## Homo sapiens OSBP (Oxysterol-binding protein 1) (entries 1 to 233 of 934)

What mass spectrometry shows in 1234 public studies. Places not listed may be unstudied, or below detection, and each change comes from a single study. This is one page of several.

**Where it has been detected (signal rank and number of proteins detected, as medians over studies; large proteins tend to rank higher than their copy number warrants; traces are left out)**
• LM2 cells  no. 340 of 7400 (1 study)
• iPSC-derived retinal pigment epithelium  no. 370 of 7600 (1 study)
• RC-K8 cells  no. 440 of 7800 (1 study)
• COR-L24 cells  no. 470 of 8500 (1 study)
• MRC-5 cells (Homo sapiens with Simian adenovirus Y25 with Severe acute respiratory syndrome coronavirus 2)  no. 400 of 5900 (1 study)
• LS180 cells  no. 600 of 11000 (1 study)
• GP2d cells  no. 460 of 6200 (1 study)
• skin-derived mast cells  no. 380 of 4100 (1 study)
• KBM-7 cells  no. 520 of 7500 (1 study)
• SNU-C5 cells (Homo sapiens with Escherichia coli)  no. 590 of 9100 (1 study)
• Huh7 cells (Homo sapiens with MERS coronavirus)  no. 520 of 6900 (1 study)
• JJN-3 cells  no. 590 of 8400 (1 study)
• HCCLM3 cells  no. 500 of 5800 (1 study)
• SNU-C5 cells  no. 580 of 8000 (1 study)
• MCF7 and T47D cells  no. 570 of 7400 (1 study)
• K029A cells  no. 580 of 6600 (1 study)
• mesangial cells  no. 600 of 6800 (1 study)
• HFFF2 cells (Homo sapiens with Human betaherpesvirus 5)  no. 610 of 6800 (1 study)
• iPSC-derived neuronal cells  no. 640 of 7600 (1 study)
• Huh7 cells (Homo sapiens with SARS coronavirus)  no. 600 of 6500 (1 study)
• low-grade serous ovarian cancer cells  no. 450 of 3400 (1 study)
• cervical squamous cell carcinoma cells  no. 650 of 6300 (1 study)
• synovial membrane  no. 680 of 7000 (1 study)
• kidney tubular epithelial cells  no. 790 of 9200 (1 study)
• NALM-6 cells  no. 750 of 8100 (1 study)
• HaCaT cells (Homo sapiens with Human alphaherpesvirus 1)  no. 630 of 5800 (1 study)
• lentoid bodies  no. 780 of 8700 (1 study)
• A549 cells (Homo sapiens with Simian adenovirus Y25 with Severe acute respiratory syndrome coronavirus 2)  no. 670 of 6400 (1 study)
• luminal progenitor cells  no. 650 of 5800 (1 study)
• A549-hACE2 cells  no. 690 of 6700 (1 study)
• liver spheroids  no. 660 of 5900 (1 study)
• A549-hACE2 cells (Homo sapiens with Severe acute respiratory syndrome coronavirus 2)  no. 710 of 6700 (1 study)
• Panc 10.05 cells  no. 650 of 5500 (1 study)
• 1BR3-hTERT cells  no. 760 of 7400 (1 study)
• HFFF-TERT fibroblasts (Homo sapiens with Human betaherpesvirus 5)  no. 740 of 7000 (2 studies, 540 to 950)
• differentiated neural progenitor cells  no. 690 of 5900 (1 study)
• NCI-H929 cells  no. 830 of 8500 (1 study)
• TT cells  no. 810 of 8100 (1 study)
• LS174T cells  no. 630 of 4700 (2 studies, 540 to 710)
• SW1990 cells  no. 770 of 7000 (1 study)
• 2-cell embryo  no. 730 of 6100 (1 study)
• Calu-3 cells (Homo sapiens with Severe acute respiratory syndrome coronavirus 2)  no. 810 of 7400 (4 studies, 550 to 1200)
• kidney tubulointerstitium  no. 790 of 6800 (1 study)
• Caco-2 cells (Homo sapiens with Severe acute respiratory syndrome coronavirus 2)  no. 690 of 5100 (4 studies, 580 to 1100)
• MEL202 R625G-DEG cells  no. 890 of 7900 (1 study)
• pancreatic neuroendocrine neoplasm  no. 840 of 7000 (1 study)
• A-498 cells  no. 870 of 7400 (1 study)
• BT-474 cells  no. 780 of 5800 (4 studies, 290 to 1200)
• LNCaP AI cells  no. 840 of 6700 (1 study)
• LNCaP cells  no. 720 of 5000 (8 studies, middle half 580 to 870)
• cancer cell lines  no. 850 of 6900 (2 studies, 760 to 940)
• SW480 and SW620 cells  no. 620 of 3700 (1 study)
• MKL-1 cells (Homo sapiens with Merkel cell polyomavirus)  no. 650 of 3900 (1 study)
• LS1034 cells  no. 920 of 7900 (1 study)
• placenta barrier model  no. 880 of 7000 (1 study)
• cultured breast cell line  no. 880 of 6900 (1 study)
• fibroblasts (Homo sapiens with human cytomegalovirus)  no. 860 of 6600 (1 study)
• U1 cells (Homo sapiens with Human immunodeficiency virus 1)  no. 850 of 6400 (1 study)
• urothelial tumoroids  no. 660 of 3800 (1 study)
• SNU-423 cells  no. 860 of 6600 (1 study)
• urothelial cells (Homo sapiens with BK polyomavirus)  no. 930 of 7500 (1 study)
• pheochromocytoma cells  no. 650 of 3600 (1 study)
• BxPC-3 cells  no. 630 of 3300 (3 studies, 620 to 920)
• BT-549 cells  no. 830 of 5900 (4 studies, 650 to 1900)
• SCaBER cells  no. 800 of 5400 (1 study)
• Huh7 cells  no. 910 of 6900 (13 studies, middle half 560 to 1400)
• gastric cancer cell lines  no. 950 of 7500 (1 study)
• urothelial cells  no. 960 of 7500 (1 study)
• mammary xenograft tumor (Homo sapiens with Mus musculus)  no. 1000 of 8100 (1 study)
• prostate cancer organoids  no. 940 of 7100 (1 study)
• heart left ventricle  no. 920 of 6800 (2 studies, 450 to 1400)
• MDA-MB-468 cells  no. 890 of 6200 (4 studies, 760 to 1200)
• esophagus  no. 880 of 5800 (3 studies, 730 to 1600)
• organotypic epidermis  no. 940 of 6700 (1 study)
• iPSC-derived astrocytes (Homo sapiens with JC polyomavirus)  no. 1000 of 7600 (1 study)
• Hep3B2.1-7 cells  no. 960 of 6600 (1 study)
• T2 cells  no. 810 of 4700 (1 study)
• SW480 cells  no. 950 of 6500 (9 studies, middle half 690 to 1300)
• THP-1 macrophages (Homo sapiens with Vaccinia virus)  no. 1000 of 7200 (1 study)
• OKF6/TERT1 cells  no. 770 of 4100 (1 study)
• germinal vesicle oocytes  no. 940 of 6000 (1 study)
• SW1463 cells  no. 1100 of 8600 (1 study)
• CD4+CCR6+ T cells  no. 850 of 5000 (1 study)
• tumor  no. 960 of 6200 (1 study)
• MCF7-TR cells  no. 680 of 3100 (1 study)
• KG-1a cells  no. 940 of 6000 (1 study)
• exocrine pancreas  no. 930 of 5800 (2 studies, 880 to 980)
• iPSC-derived neural cells  no. 1100 of 8300 (1 study)
• MNT-1 cells  no. 930 of 5800 (2 studies, 600 to 1300)
• hTERT RPE-1 cells  no. 1000 of 7100 (3 studies, 950 to 2200)
• NCI-H1568 cells  no. 1100 of 7200 (1 study)
• glioma stem cells  no. 1000 of 7000 (3 studies, 820 to 1400)
• PeTa cells  no. 760 of 3700 (1 study)
• SW620 cells  no. 890 of 5000 (6 studies, 590 to 1400)
• Caco-2 cells  no. 880 of 4900 (6 studies, 520 to 1900)
• enteroids  no. 1000 of 6300 (1 study)
• HFFF2 cells  no. 1000 of 6700 (1 study)
• SCC13 cells  no. 850 of 4400 (1 study)
• Huh-7 Lunet cells  no. 670 of 2700 (1 study)
• HT-29 cells  no. 1100 of 7100 (6 studies, 450 to 1800)
• colon goblet cells  no. 1100 of 6800 (1 study)
• osteosarcoma cells  no. 1100 of 7100 (1 study)
• KM12 cells  no. 960 of 5500 (2 studies, 930 to 1000)
• AGS cells  no. 940 of 5300 (3 studies, 880 to 1300)
• Ewing sarcoma cells  no. 1100 of 7300 (1 study)
• WaGa cells (Homo sapiens with Merkel cell polyomavirus)  no. 840 of 4200 (1 study)
• OECM-1 cells  no. 1100 of 6700 (1 study)
• JeKo-1 cells  no. 980 of 5500 (1 study)
• retinal pigment epithelium  no. 1100 of 7100 (1 study)
• LX-2 cells  no. 1100 of 7300 (2 studies, 1000 to 1200)
• GSC456 glioblastoma stem cells  no. 1100 of 7000 (1 study)
• adipose tissue mast cells  no. 730 of 3000 (1 study)
• KM12L4a cells  no. 1000 of 5600 (1 study)
• metastatic pancreatic ductal adenocarcinoma tumor  no. 1100 of 7000 (1 study)
• KMS-34 cells  no. 930 of 4700 (1 study)
• pancreas  no. 810 of 3600 (6 studies, 630 to 1300)
• skin mast cells  no. 740 of 2900 (1 study)
• T-ALL cells  no. 950 of 4800 (2 studies, 840 to 1100)
• lung tumor  no. 950 of 4700 (5 studies, 73 to 1600)
• Hs 578T cells  no. 1000 of 5600 (2 studies, 760 to 1300)
• VCaP cells  no. 1100 of 6300 (2 studies, 790 to 1400)
• stem cell-derived cerebral organoids  no. 1000 of 5600 (1 study)
• colon submucosa/wall  no. 760 of 3000 (1 study)
• intestinal epithelial cell monolayers  no. 1000 of 5500 (1 study)
• hepatic progenitor cells  no. 810 of 3400 (1 study)
• Calu-3 cells  no. 1200 of 7400 (2 studies)
• osteoblasts  no. 1200 of 7100 (1 study)
• QH cells  no. 840 of 3500 (1 study)
• ovarian clear cell carcinoma cells  no. 1100 of 6100 (1 study)
• pancreatic tumor  no. 1300 of 8200 (2 studies, 1100 to 1500)
• medulloblastoma tumor  no. 1300 of 8300 (1 study)
• oocytes  no. 630 of 1900 (1 study)
• PNT1A cells  no. 1000 of 5300 (1 study)
• embryoid bodies  no. 1200 of 7200 (1 study)
• prefrontal cortex  no. 1300 of 8500 (1 study)
• bone marrow plasma cells  no. 1000 of 4900 (2 studies, 810 to 1200)
• Ishikawa cells  no. 1100 of 5400 (2 studies, 1000 to 1100)
• Huh7 cells (Homo sapiens with Severe acute respiratory syndrome coronavirus 2)  no. 1100 of 5900 (2 studies, 900 to 1300)
• NCI-H660 cells  no. 1400 of 9500 (1 study)
• colorectal cancer organoids  no. 1200 of 6200 (3 studies, 390 to 1200)
• RKO cells  no. 1100 of 5200 (9 studies, middle half 820 to 1200)
• cancer-associated fibroblasts  no. 1200 of 6700 (2 studies, 1100 to 1300)
• patient-derived tumoroids  no. 1200 of 6600 (1 study)
• GAMG cells  no. 1200 of 7000 (2 studies, 1000 to 1400)
• SQ20B cells  no. 850 of 3200 (1 study)
• LM3 cells  no. 1100 of 5300 (1 study)
• MUTZ-3 cells  no. 970 of 4200 (1 study)
• meibomian gland carcinoma cells  no. 920 of 3800 (1 study)
• Kasumi-1 cells  no. 1000 of 4500 (3 studies, 710 to 1400)
• DLD-1 cells  no. 980 of 4200 (8 studies, middle half 580 to 1300)
• Jurkat cells  no. 1200 of 6200 (17 studies, middle half 1000 to 1400)
• HPAF-II cells  no. 930 of 3800 (2 studies, 860 to 1000)
• adrenal gland  no. 1200 of 6300 (3 studies, 1100 to 1300)
• Flp-In T-REx 293 cells  no. 1400 of 8300 (1 study)
• pancreatic duct-like organoids  no. 1100 of 5200 (2 studies, 860 to 1300)
• MRC-5 cells  no. 1000 of 4700 (2 studies, 400 to 1700)
• PC-3 cells  no. 1200 of 5800 (10 studies, middle half 960 to 1500)
• PC-3 and PC-3M cells  no. 780 of 2600 (1 study)
• T47D cells  no. 1000 of 4300 (8 studies, middle half 650 to 1100)
• bronchial epithelial cells (Homo sapiens with Severe acute respiratory syndrome-related coronavirus)  no. 1100 of 5400 (1 study)
• endothelial cells  no. 1000 of 4300 (1 study)
• hCMEC/D3 cells  no. 1100 of 5500 (2 studies, 990 to 1300)
• Huh7 xenograft tumor (Homo sapiens with Mus musculus)  no. 1000 of 4400 (1 study)
• choroid plexus organoids  no. 1200 of 6300 (1 study)
• synovial fibroblasts  no. 1200 of 6000 (1 study)
• fibroblasts (Homo sapiens with Murine respirovirus)  no. 1300 of 7300 (1 study)
• MOLT-4 cells  no. 1200 of 5600 (2 studies, 1100 to 1200)
• premotor cortex  no. 940 of 3700 (1 study)
• MM.1S cells  no. 1200 of 5600 (8 studies, middle half 910 to 1600)
• pleura  no. 1200 of 5500 (1 study)
• BT-20 cells  no. 1200 of 6000 (2 studies, 940 to 1500)
• bone marrow mesenchymal stem cells  no. 1200 of 5500 (2 studies)
• cortical organoids  no. 1100 of 4900 (4 studies, 680 to 1600)
• CaOV3 cells  no. 1100 of 5000 (1 study)
• WM239A cells  no. 1300 of 7200 (1 study)
• AsPC-1 cells  no. 1000 of 4000 (3 studies, 680 to 1000)
• iPSC-derived dopaminergic neurons  no. 1500 of 8800 (1 study)
• iPSC-derived microglia  no. 1300 of 6500 (3 studies, 970 to 2000)
• dermal microvascular endothelial cells  no. 1300 of 6700 (2 studies, 920 to 1700)
• renal proximal tubular epithelial cells  no. 1400 of 7500 (1 study)
• naive pluripotent stem cells  no. 1100 of 4300 (1 study)
• prostate tumor orthograft (Homo sapiens with Mus musculus)  no. 880 of 3000 (1 study)
• glioblastoma stem cells  no. 950 of 3400 (1 study)
• CD4+ T cells  no. 1400 of 7700 (3 studies, 1400 to 1700)
• KM12C cells  no. 1300 of 6800 (1 study)
• MOLM-13 cells  no. 1100 of 4800 (4 studies, 800 to 2400)
• HUVEC-CS cells  no. 1300 of 5900 (1 study)
• EGI-1 cells  no. 1300 of 5800 (1 study)
• cultured adipocytes  no. 1300 of 6000 (1 study)
• AC16 cells (Homo sapiens with Severe acute respiratory syndrome coronavirus 2)  no. 1100 of 4400 (1 study)
• blastocyst  no. 1300 of 5800 (1 study)
• SiHa cells (Homo sapiens with Human papillomavirus type 16)  no. 1000 of 3900 (1 study)
• pancreatic islets  no. 1100 of 4700 (3 studies, 1000 to 1400)
• cultured cancer cells  no. 1500 of 8300 (1 study)
• 22Rv1 cells  no. 1200 of 5200 (7 studies, 480 to 2700)
• IMR-32 cells  no. 940 of 3200 (1 study)
• A549 cells (Homo sapiens with Severe acute respiratory syndrome coronavirus 2)  no. 1100 of 4100 (4 studies, 710 to 1500)
• ovarian tumor  no. 1400 of 7300 (3 studies, 1200 to 1800)
• HPNE cells  no. 1200 of 4900 (1 study)
• low-grade serous ovarian carcinoma cell lines  no. 1200 of 5500 (1 study)
• NB1 cells  no. 1500 of 8300 (2 studies, 630 to 2400)
• proximal tubular epithelial cells  no. 1300 of 6400 (1 study)
• KM12SM cells  no. 1400 of 6700 (1 study)
• ME-1 cells  no. 1300 of 5800 (1 study)
• pericytes  no. 1400 of 6500 (1 study)
• NUGC cells  no. 800 of 2200 (1 study)
• Capan-2 cells  no. 1000 of 3700 (2 studies)
• A673 cells  no. 1300 of 5900 (2 studies, 1100 to 1500)
• OCI-Ly1 cells  no. 1500 of 7900 (1 study)
• TIG-3 cells  no. 1400 of 6700 (1 study)
• kidney cortex  no. 1200 of 4600 (2 studies, 900 to 1400)
• peripheral blood mononuclear cells  no. 1300 of 5900 (5 studies, 880 to 2200)
• U937 cells  no. 1300 of 5400 (6 studies, 690 to 2000)
• HEK293T cells (Homo sapiens with Severe acute respiratory syndrome coronavirus 2)  no. 1200 of 5200 (1 study)
• medulloblastoma  no. 1500 of 7700 (2 studies, 1300 to 1700)
• HEK293 Flp-In cells  no. 1600 of 8400 (1 study)
• bronchial epithelial cells (Homo sapiens with Severe acute respiratory syndrome coronavirus 2)  no. 1300 of 5400 (1 study)
• SK-MEL-28 cells  no. 1800 of 11000 (1 study)
• H441 cells  no. 1500 of 7600 (3 studies, 1100 to 1700)
• K562 cells  no. 1300 of 6000 (22 studies, middle half 940 to 1600)
• H1299 cells  no. 1500 of 7300 (3 studies, 1400 to 2100)
• DU145 cells  no. 1400 of 6200 (2 studies, 860 to 1900)
• hippocampal graft (Homo sapiens with Mus musculus)  no. 1500 of 7600 (1 study)
• renal proximal tubular epithelial cells (Homo sapiens with BK polyomavirus)  no. 1500 of 7500 (1 study)
• hepatocyte-like cells  no. 990 of 3300 (1 study)
• HLE-B3 cells  no. 1200 of 4600 (1 study)
• perirhinal cortex  no. 1200 of 4900 (1 study)
• SKOV3-IP1 cells  no. 1400 of 6300 (1 study)
• giant cell tumor of bone cells  no. 1500 of 7000 (1 study)
• colon organoids  no. 1000 of 3300 (3 studies, 640 to 1300)
• testis  no. 1300 of 5700 (1 study)
• A549 cells (Homo sapiens with Influenza B virus)  no. 1300 of 5300 (1 study)
• HPAC cells  no. 1200 of 4300 (2 studies, 1100 to 1200)